**VDAC3, Non-selective voltage-gated ion channel VDAC3 in Felis catus**

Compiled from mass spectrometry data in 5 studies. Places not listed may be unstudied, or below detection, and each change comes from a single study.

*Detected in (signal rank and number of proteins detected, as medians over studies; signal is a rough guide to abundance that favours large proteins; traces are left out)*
• oocytes [#140 of 3200 (1 study)]
• skeletal muscle [#270 of 2100 (1 study)]
• brain [#520 of 1300 (1 study)]
• heart [#330 of 530 (1 study)]
• renal medulla [#760 of 2400 (1 study)]
• renal cortex [#850 of 2600 (1 study)]